**Danio rerio foxk1 – Forkhead box K1**

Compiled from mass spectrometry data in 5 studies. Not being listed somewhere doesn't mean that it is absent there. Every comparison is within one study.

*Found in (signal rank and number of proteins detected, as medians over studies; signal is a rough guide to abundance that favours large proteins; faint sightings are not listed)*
liver [#1300 of 5200 (1 study)]
atrium [#1900 of 5300 (1 study)]
ventricle [#1900 of 5000 (1 study)]
larval trunk [#3000 of 5700 (1 study)]
PAC2 cells [#3400 of 6400 (1 study)]
sperm [#3300 of 4700 (1 study)]